exoT, Exoenzyme T, Pseudomonas aeruginosa

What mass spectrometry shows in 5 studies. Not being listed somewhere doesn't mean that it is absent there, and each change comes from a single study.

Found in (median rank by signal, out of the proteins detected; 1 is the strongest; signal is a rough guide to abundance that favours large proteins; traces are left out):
cultured cells (Pseudomonas aeruginosa with Pseudomonas phage phiKZ): #1200 of 3000 (2 studies, 740 to 1600)
intracellular in epithelial cells (Pseudomonas aeruginosa with Homo sapiens): #2900 of 4200 (1 study)

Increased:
Pseudomonas aeruginosa UCBPP-PA14 cells in MOPS minimal medium | nutrient-replete growth vs 48 h nitrogen starvation | 25-fold (n=4)

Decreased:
Pseudomonas aeruginosa clinical isolate LESB58 grown in cation-adjusted Mueller-Hinton broth | hydrogen peroxide (2 h) vs untreated 2 h control | 11-fold (n=4)
Pseudomonas aeruginosa clinical isolate LESB58 grown in cation-adjusted Mueller-Hinton broth | carbenicillin (4 h) vs untreated 4 h control | 10-fold (n=4)